# L-galactose dehydrogenase (LGALDH) in Arabidopsis thaliana [O81884]

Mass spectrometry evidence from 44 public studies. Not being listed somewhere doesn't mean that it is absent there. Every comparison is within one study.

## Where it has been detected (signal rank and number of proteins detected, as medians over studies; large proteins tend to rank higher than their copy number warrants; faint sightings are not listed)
seed: #670 of 4600 (2 studies, 630 to 710)
dry seed: #980 of 2800 (1 study)
leaf epidermis: #1500 of 3700 (1 study)
rosette: #1400 of 3100 (4 studies, 660 to 2400)
leaf: #1400 of 3000 (7 studies, 1100 to 2200)
seedling: #1800 of 4200 (16 studies, middle half 1500 to 2000)
shoot: #2100 of 5200 (4 studies, 1600 to 2500)
leaf epidermis (Arabidopsis thaliana with Fusarium graminearum): #1800 of 3600 (1 study)
whole plant: #2200 of 4800 (4 studies, 1800 to 2400)
cell suspension culture: #2700 of 4800 (1 study)
root: #3400 of 7300 (2 studies, 2800 to 3900)
cultured cells: #2400 of 3500 (3 studies, 1200 to 4000)

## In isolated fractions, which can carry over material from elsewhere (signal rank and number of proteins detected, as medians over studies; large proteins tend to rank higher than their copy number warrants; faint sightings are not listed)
seed, monosomes: #1500 of 6300 (1 study)
cell suspension culture, soluble fraction: #1500 of 6000 (1 study)

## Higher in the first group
Cvi-0 vs Col-0, imbibed seeds, monosomal fraction [seeds of Arabidopsis thaliana accession Cvi-0 vs seeds of Arabidopsis thaliana accession Col-0]: 4-fold (n=3)
Cvi-0 vs Col-0, imbibed seeds, polysomal fraction [seeds of Arabidopsis thaliana accession Cvi-0 vs seeds of Arabidopsis thaliana accession Col-0]: 2.4-fold (n=3)
24 h white light vs 0 h (etiolated) [whole seedlings of Arabidopsis thaliana Col-0 grown 3 days in the dark]: 2.2-fold (n=3)
48 h white light vs 0 h (etiolated) [whole seedlings of Arabidopsis thaliana Col-0 grown 3 days in the dark]: 2.2-fold (n=3)
72 h white light vs 0 h (etiolated) [whole seedlings of Arabidopsis thaliana Col-0 grown 3 days in the dark]: 2.1-fold (n=3)

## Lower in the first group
phosphate vs phosphate-starved [Arabidopsis thaliana suspension cell cultures]: 1.8-fold (n=4)
phosphite vs phosphate-starved [Arabidopsis thaliana suspension cell cultures]: 2-fold (n=4)
pNHP1 line vs wild type [leaves of 28-day-old Arabidopsis thaliana plants]: 1.6-fold (n=3)
pNHP2 line vs wild type [leaves of 28-day-old Arabidopsis thaliana plants]: 1.6-fold (n=3)
48 h vs 26 h after imbibition [seeds of Arabidopsis thaliana Col-0]: 3-fold (n=3)
imbibed (48 h) vs freshly harvested seeds, polysomal fraction [seeds of Arabidopsis thaliana accession Col-0]: 2.7-fold (n=3)
nitrogen starvation vs control with nitrogen [Arabidopsis thaliana Col-0 plants]: 1.7-fold (n=4)